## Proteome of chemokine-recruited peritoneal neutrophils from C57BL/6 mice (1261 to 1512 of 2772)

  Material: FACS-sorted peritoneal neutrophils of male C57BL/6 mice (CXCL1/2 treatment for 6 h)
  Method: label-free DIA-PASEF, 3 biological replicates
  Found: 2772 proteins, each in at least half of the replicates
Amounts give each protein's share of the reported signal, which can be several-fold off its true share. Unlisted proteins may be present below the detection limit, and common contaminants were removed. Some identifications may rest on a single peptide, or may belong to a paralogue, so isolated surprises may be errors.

| gene | protein name | share (ppm) |
| --- | --- | --- |
| Gng12 | Guanine nucleotide-binding protein G(I)/G(S)/G(O) subunit gamma-12 | 140 |
| Rela | Transcription factor p65 | 140 |
| Nde1/Ndel1 | Nuclear distribution protein nudE homolog 1 | 140 |
| Psmd12 | 26S proteasome non-ATPase regulatory subunit 12 | 140 |
| Ppp3ca | Protein phosphatase 3 catalytic subunit alpha | 140 |
| Pspc1 | Paraspeckle component 1 | 140 |
| Cd14 | Monocyte differentiation antigen CD14 | 140 |
| Serpinb2 | Plasminogen activator inhibitor 2, macrophage | 140 |
| Srrm2 | Serine/arginine repetitive matrix protein 2 | 140 |
| Map2k1 | Dual specificity mitogen-activated protein kinase kinase 1 | 140 |
| Mmp25 | Matrix metalloproteinase-25 | 140 |
| Fkbp4 | Peptidyl-prolyl cis-trans isomerase FKBP4 | 140 |
| Cul3 | Cullin-3 | 140 |
| Ubr4 | E3 ubiquitin-protein ligase UBR4 | 140 |
| Ssb | Lupus La protein homolog | 140 |
| Pdha1 | Pyruvate dehydrogenase E1 component subunit alpha, somatic form, mitochondrial | 140 |
| Paip1 | Polyadenylate-binding protein-interacting protein 1 | 140 |
| Pzp | Pregnancy zone protein | 140 |
| Ccr6 | C-C chemokine receptor type 6 | 140 |
| Mat2b | Methionine adenosyltransferase 2 subunit beta | 140 |
| Myo5a | Unconventional myosin-Va | 140 |
| Fdps | Farnesyl pyrophosphate synthase | 140 |
| Esyt1 | Extended synaptotagmin-1 | 140 |
| Lsm5 | U6 snRNA-associated Sm-like protein LSm5 | 140 |
| Rap1gds1 | Rap1 GTPase-GDP dissociation stimulator 1 | 140 |
| Smarca4 | SWI/SNF-related matrix-associated actin-dependent regulator of chromatin subfamily A member 4 | 140 |
| Cdc42se2 | CDC42 small effector protein 2 | 140 |
| Txndc17 | Thioredoxin domain-containing protein 17 | 140 |
| Bclaf1 | Bcl-2-associated transcription factor 1 | 140 |
| Bphl | Serine hydrolase BPHL | 140 |
| Gsdmd | Gasdermin-D | 140 |
| Smpdl3a | Cyclic GMP-AMP phosphodiesterase SMPDL3A | 140 |
| Nap1l1 | Nucleosome assembly protein 1-like 1 | 140 |
| Itga6 | Integrin alpha-6 | 140 |
| Mpst | 3-mercaptopyruvate sulfurtransferase | 140 |
| Def6 | Differentially expressed in FDCP 6 | 140 |
| Ppp1r7 | Protein phosphatase 1 regulatory subunit 7 | 140 |
| Hprt1 | Hypoxanthine-guanine phosphoribosyltransferase | 140 |
| Ptpa | Serine/threonine-protein phosphatase 2A activator | 140 |
| Blvrb | Flavin reductase (NADPH) | 140 |
| Inpp4a | Inositol polyphosphate-4-phosphatase type I A | 140 |
| Ckb | Creatine kinase B-type | 140 |
| Oas3 | 2'-5'-oligoadenylate synthase 3 | 140 |
| Arap1 | Arf-GAP with Rho-GAP domain, ANK repeat and PH domain-containing protein 1 | 140 |
| Got2 | Aspartate aminotransferase, mitochondrial | 140 |
| Mlec | Malectin | 140 |
| Fam32a | Protein FAM32A | 140 |
| Cnot3 | CCR4-NOT transcription complex subunit 3 | 140 |
| Psmd1 | 26S proteasome non-ATPase regulatory subunit 1 | 140 |
| Pwp1 | Periodic tryptophan protein 1 homolog | 140 |
| Psmb3 | Proteasome subunit beta type-3 | 140 |
| Rab31 | Ras-related protein Rab-31 | 140 |
| Sfxn1 | Sideroflexin-1 | 140 |
| Nt5c | 5'(3')-deoxyribonucleotidase, cytosolic type | 140 |
| Glg1 | Golgi apparatus protein 1 | 140 |
| Ap3d1 | AP-3 complex subunit delta-1 | 140 |
| Slc4a1 | Band 3 anion transport protein | 140 |
| Rpl27a | Large ribosomal subunit protein uL15 | 130 |
| Inpp1 | Inositol polyphosphate 1-phosphatase | 130 |
| Pik3c3 | Phosphatidylinositol 3-kinase catalytic subunit type 3 | 130 |
| Mtrex | Exosome RNA helicase MTR4 | 130 |
| Eprs1 | Bifunctional glutamate/proline--tRNA ligase | 130 |
| Smarcd2 | SWI/SNF-related matrix-associated actin-dependent regulator of chromatin subfamily D member 2 | 130 |
| Hsd17b12 | Very-long-chain 3-oxoacyl-CoA reductase | 130 |
| Cmpk2 | UMP-CMP kinase 2, mitochondrial | 130 |
| Pstpip2 | Proline-serine-threonine phosphatase-interacting protein 2 | 130 |
| Soat1 | Sterol O-acyltransferase 1 | 130 |
| Rtn4 | Reticulon-4 | 130 |
| Gmds | GDP-mannose 4,6 dehydratase | 130 |
| Mafg | Transcription factor MafG | 130 |
| Naxe | NAD(P)H-hydrate epimerase | 130 |
| St13 | Hsc70-interacting protein | 130 |
| Hpcal1 | Hippocalcin-like protein 1 | 130 |
| Skic8 | Superkiller complex protein 8 | 130 |
| Ptp4a1 | Protein tyrosine phosphatase type IVA 1 | 130 |
| Ppp2r5c | Serine/threonine-protein phosphatase 2A 56 kDa regulatory subunit gamma isoform | 130 |
| Rab3gap1 | Rab3 GTPase-activating protein catalytic subunit | 130 |
| Snx2 | Sorting nexin-2 | 130 |
| Stat6 | Signal transducer and transcription activator 6 | 130 |
| Eef1b | Elongation factor 1-beta | 130 |
| Nek9 | Serine/threonine-protein kinase Nek9 | 130 |
| Arl6ip1 | ADP-ribosylation factor-like protein 6-interacting protein 1 | 130 |
| Dera | Deoxyribose-phosphate aldolase | 130 |
| Dynlrb1 | Dynein light chain roadblock-type 1 | 130 |
| Atp5mg | ATP synthase F(0) complex subunit g, mitochondrial | 130 |
| Dnpep | Aspartyl aminopeptidase | 130 |
| Dusp3 | Dual specificity protein phosphatase 3 | 130 |
| Nsfl1c | NSFL1 cofactor p47 | 130 |
| Eif3d | Eukaryotic translation initiation factor 3 subunit D | 130 |
| Arhgap4 | Rho GTPase activating protein 4 | 130 |
| Rps6ka4 | Ribosomal protein S6 kinase alpha-4 | 130 |
| Casp8 | Caspase-8 | 130 |
| Dock8 | Dedicator of cytokinesis protein 8 | 130 |
| Fdxr | NADPH:adrenodoxin oxidoreductase, mitochondrial | 130 |
| Rpl34 | Large ribosomal subunit protein eL34 | 130 |
| Iars2 | Isoleucine--tRNA ligase, mitochondrial | 130 |
| Snx18 | Sorting nexin-18 | 130 |
| Ddb1 | DNA damage-binding protein 1 | 130 |
| Tnfaip8 | Tumor necrosis factor alpha-induced protein 8 | 130 |
| Tcof1 | Treacle protein | 130 |
| Eif2s1 | Eukaryotic translation initiation factor 2 subunit 1 | 130 |
| Gm2a | Ganglioside GM2 activator | 130 |
| Mdm1 | Nuclear protein MDM1 | 130 |
| S100a13 | Protein S100-A13 | 130 |
| Man2a1 | Alpha-mannosidase 2 | 130 |
| Slc3a2 | Amino acid transporter heavy chain SLC3A2 | 130 |
| Sbf2 | Myotubularin-related protein 13 | 130 |
| Dlst | Dihydrolipoyllysine-residue succinyltransferase component of 2-oxoglutarate dehydrogenase complex, mitochondrial | 130 |
| Sord | Sorbitol dehydrogenase | 130 |
| Rpn2 | Dolichyl-diphosphooligosaccharide--protein glycosyltransferase subunit 2 | 130 |
| Nt5c2 | Cytosolic purine 5'-nucleotidase | 130 |
| Lars1 | Leucine--tRNA ligase, cytoplasmic | 130 |
| Serpina1b | Alpha-1-antitrypsin 1-2 | 130 |
| Acaa1a | 3-ketoacyl-CoA thiolase A, peroxisomal | 130 |
| Asap1 | Arf-GAP with SH3 domain, ANK repeat and PH domain-containing protein 1 | 130 |
| Brk1 | Protein BRICK1 | 130 |
| Ctps1 | CTP synthase 1 | 130 |
| Tagln | Transgelin | 130 |
| Hspa1b/Hspa1a | Heat shock 70 kDa protein 1B | 130 |
| Ndufa9 | NADH dehydrogenase [ubiquinone] 1 alpha subcomplex subunit 9, mitochondrial | 130 |
| Nek7 | Serine/threonine-protein kinase Nek7 | 130 |
| Atp8a1 | Phospholipid-transporting ATPase IA | 130 |
| Sap30bp | SAP30-binding protein | 130 |
| Gatad2b | Transcriptional repressor p66-beta | 130 |
| Sin3a | Paired amphipathic helix protein Sin3a | 130 |
| Rpl8 | Large ribosomal subunit protein uL2 | 130 |
| Tmed7 | Transmembrane emp24 domain-containing protein 7 | 130 |
| Lnpep | Leucyl-cystinyl aminopeptidase | 130 |
| Abcd1 | ATP-binding cassette sub-family D member 1 | 130 |
| Erh | Enhancer of rudimentary homolog | 130 |
| Acsf2 | Medium-chain acyl-CoA ligase ACSF2, mitochondrial | 130 |
| Pf4 | Platelet factor 4 | 130 |
| Stk38 | Serine/threonine-protein kinase 38 | 130 |
| Pgm3 | Phosphoacetylglucosamine mutase | 130 |
| Arglu1 | Arginine and glutamate-rich protein 1 | 130 |
| Vps13c | Intermembrane lipid transfer protein VPS13C | 130 |
| Ewsr1 | RNA-binding protein EWS | 130 |
| Mcm6 | DNA replication licensing factor MCM6 | 130 |
| Supt5h | Transcription elongation factor SPT5 | 130 |
| Scamp3 | Secretory carrier-associated membrane protein 3 | 130 |
| Apol10b | Apolipoprotein L 10B | 130 |
| Nup62 | Nuclear pore glycoprotein p62 | 130 |
| Dnmt1 | DNA (cytosine-5)-methyltransferase 1 | 130 |
| Vps36 | Vacuolar protein-sorting-associated protein 36 | 120 |
| Gstp1 | Glutathione S-transferase P 1 | 120 |
| Pcyt1a | Choline-phosphate cytidylyltransferase A | 120 |
| Ube2k | Ubiquitin-conjugating enzyme E2 K | 120 |
| Slc27a4 | Long-chain fatty acid transport protein 4 | 120 |
| Sar1b | Small COPII coat GTPase SAR1B | 120 |
| Map2k2 | Dual specificity mitogen-activated protein kinase kinase 2 | 120 |
| Arpp19 | cAMP-regulated phosphoprotein 19 | 120 |
| Gnpda1 | Glucosamine-6-phosphate deaminase 1 | 120 |
| Smarcc2 | SWI/SNF complex subunit SMARCC2 | 120 |
| Ndufa8 | NADH dehydrogenase [ubiquinone] 1 alpha subcomplex subunit 8 | 120 |
| Ppp1r11 | E3 ubiquitin-protein ligase PPP1R11 | 120 |
| Pds5a | Sister chromatid cohesion protein PDS5 homolog A | 120 |
| Naa15 | N-alpha-acetyltransferase 15, NatA auxiliary subunit | 120 |
| Sash3 | SAM and SH3 domain-containing protein 3 | 120 |
| Adss2 | Adenylosuccinate synthetase isozyme 2 | 120 |
| Psmc5 | 26S proteasome regulatory subunit 8 | 120 |
| Rap2b | Ras-related protein Rap-2b | 120 |
| Septin2 | Septin-2 | 120 |
| Or9a7 | Olfactory receptor | 120 |
| Ap3b1 | AP-3 complex subunit beta-1 | 120 |
| Edc4 | Enhancer of mRNA-decapping protein 4 | 120 |
| Pdlim7 | PDZ and LIM domain protein 7 | 120 |
| Ndufc2 | NADH dehydrogenase [ubiquinone] 1 subunit C2 | 120 |
| Eny2 | Transcription and mRNA export factor ENY2 | 120 |
| Zfp36 | mRNA decay activator protein ZFP36 | 120 |
| Nucb1 | Nucleobindin-1 | 120 |
| Serbp1 | SERPINE1 mRNA-binding protein 1 | 120 |
| Ecpas | Proteasome adapter and scaffold protein ECM29 | 120 |
| Kpna6 | Importin subunit alpha-7 | 120 |
| Letm1 | Mitochondrial proton/calcium exchanger protein | 120 |
| Abcf2 | ATP-binding cassette sub-family F member 2 | 120 |
| Apoa1 | Apolipoprotein A-I | 120 |
| Sorl1 | Sortilin-related receptor | 120 |
| Tbc1d2 | TBC1 domain family member 2A | 120 |
| Ankrd22 | Ankyrin repeat domain-containing protein 22 | 120 |
| Oat | Ornithine aminotransferase, mitochondrial | 120 |
| Htra2 | Serine protease HTRA2, mitochondrial | 120 |
| Rasgrp2 | RAS guanyl-releasing protein 2 | 120 |
| Ik | Protein Red | 120 |
| Gnai3 | Guanine nucleotide-binding protein G(i) subunit alpha-3 | 120 |
| Uba7 | Ubiquitin-like modifier-activating enzyme 7 | 120 |
| Nceh1 | Neutral cholesterol ester hydrolase 1 | 120 |
| Ppp2ca | Serine/threonine-protein phosphatase 2A catalytic subunit alpha isoform | 120 |
| Sirpa | Tyrosine-protein phosphatase non-receptor type substrate 1 | 120 |
| Rap1gap2 | Rap1 GTPase-activating protein 2 | 120 |
| Snrpd3 | Small nuclear ribonucleoprotein Sm D3 | 120 |
| Ate1 | Arginyl-tRNA--protein transferase 1 | 120 |
| Fh | Fumarate hydratase, mitochondrial | 120 |
| Arhgap27 | Rho GTPase-activating protein 27 | 120 |
| Cnot1 | CCR4-NOT transcription complex subunit 1 | 120 |
| Eif4b | Eukaryotic translation initiation factor 4B | 120 |
| Gak | Cyclin-G-associated kinase | 120 |
| Sephs1 | Selenide, water dikinase 1 | 120 |
| Eif3f | Eukaryotic translation initiation factor 3 subunit F | 120 |
| S100a10 | Protein S100-A10 | 120 |
| Rab4b | Ras-related protein Rab-4B | 120 |
| Dpysl2 | Dihydropyrimidinase-related protein 2 | 120 |
| Ola1 | Obg-like ATPase 1 | 120 |
| Aimp1 | Aminoacyl tRNA synthase complex-interacting multifunctional protein 1 | 120 |
| Nmes1 | Normal mucosa of esophagus-specific gene 1 protein | 120 |
| Aldh3a2 | Aldehyde dehydrogenase family 3 member A2 | 120 |
| Uba2 | SUMO-activating enzyme subunit 2 | 120 |
| Ripk3 | Receptor-interacting serine/threonine-protein kinase 3 | 120 |
| Agps | Alkyldihydroxyacetonephosphate synthase, peroxisomal | 120 |
| Rpe | Ribulose-phosphate 3-epimerase | 120 |
| Actr1b | Beta-centractin | 120 |
| Sec11c | Signal peptidase complex catalytic subunit SEC11C | 120 |
| Znf207 | BUB3-interacting and GLEBS motif-containing protein ZNF207 | 120 |
| Arf6 | ADP-ribosylation factor 6 | 120 |
| Lnpk | Endoplasmic reticulum junction formation protein lunapark | 110 |
| Nit1 | Deaminated glutathione amidase | 110 |
| Sqstm1 | Sequestosome-1 | 110 |
| Ndufa10 | NADH dehydrogenase [ubiquinone] 1 alpha subcomplex subunit 10, mitochondrial | 110 |
| Snrnp200 | U5 small nuclear ribonucleoprotein 200 kDa helicase | 110 |
| Clic6 | Chloride intracellular channel protein 6 | 110 |
| Ak3 | GTP:AMP phosphotransferase AK3, mitochondrial | 110 |
| Dnajc11 | DnaJ homolog subfamily C member 11 | 110 |
| Chmp1b1/Chmp1b2 | Charged multivesicular body protein 1B1 | 110 |
| Slc16a3 | Monocarboxylate transporter 4 | 110 |
| Psme3 | Proteasome activator complex subunit 3 | 110 |
| Gca | Grancalcin | 110 |
| Chchd3 | MICOS complex subunit Mic19 | 110 |
| Fyb1 | FYN-binding protein 1 | 110 |
| Cnot9 | CCR4-NOT transcription complex subunit 9 | 110 |
| Ndufa6 | NADH dehydrogenase [ubiquinone] 1 alpha subcomplex subunit 6 | 110 |
| Rpl35a | Large ribosomal subunit protein eL33 | 110 |
| Sgta | Small glutamine-rich tetratricopeptide repeat-containing protein alpha | 110 |
| Gcn1 | Stalled ribosome sensor GCN1 | 110 |
| Wnk1/Wnk2 | Serine/threonine-protein kinase WNK1 | 110 |
| Plekho2 | Pleckstrin homology domain-containing family O member 2 | 110 |
| Ide | Insulin-degrading enzyme | 110 |
| Arfgap3 | ADP-ribosylation factor GTPase-activating protein 3 | 110 |
| Tcn2 | Transcobalamin-2 | 110 |
| Ap3m1 | AP-3 complex subunit mu-1 | 110 |
| Snap29 | Synaptosomal-associated protein 29 | 110 |
| Trip12 | E3 ubiquitin-protein ligase TRIP12 | 110 |
| Stat3 | Signal transducer and activator of transcription 3 | 110 |
| Csnk1a1 | Casein kinase I isoform alpha | 110 |
| Esyt2 | Extended synaptotagmin-2 | 110 |
| Eif1 | Eukaryotic translation initiation factor 1 | 110 |
| Msh4 | MutS protein homolog 4 | 110 |
| Rnaset2a/Rnaset2b | Ribonuclease T2-A | 110 |
| Hnrnph3 | Heterogeneous nuclear ribonucleoprotein H3 | 110 |
| Ptpn7 | Tyrosine-protein phosphatase non-receptor type 7 | 110 |
| Upp1 | Uridine phosphorylase 1 | 110 |
| Larp4b | La-related protein 4B | 110 |
| Dhrs4 | Dehydrogenase/reductase SDR family member 4 | 110 |
| Ubash3a | Ubiquitin-associated and SH3 domain-containing protein A | 110 |